**magoh (Protein mago nashi homolog) in Danio rerio [Q566Y8]**

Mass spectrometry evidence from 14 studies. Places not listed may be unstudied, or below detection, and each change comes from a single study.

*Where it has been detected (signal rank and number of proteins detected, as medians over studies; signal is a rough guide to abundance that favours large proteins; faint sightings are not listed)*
- embryo	no. 560 of 7700 (1 study)
- PAC2 cells	no. 690 of 6400 (1 study)
- retina	no. 360 of 1300 (1 study)
- gastrointestinal tract	no. 460 of 1700 (1 study)
- larval trunk	no. 1000 of 5700 (1 study)
- larva	no. 900 of 3700 (2 studies, 680 to 1100)
- brain	no. 510 of 800 (1 study)
- testis	no. 610 of 1100 (1 study)
- liver	no. 1400 of 5200 (1 study)
- atrium	no. 1900 of 5300 (1 study)
- endothelial cells	no. 1200 of 2000 (1 study)
- ventricle	no. 2000 of 5000 (1 study)
- eye	no. 1500 of 2700 (1 study)
- sperm	no. 3000 of 4700 (1 study)

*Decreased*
- day 28 (late stationary phase) vs day 4 (early exponential phase) — zebrafish PAC2 embryonic cell line cultured cells — 1.8× (n=3)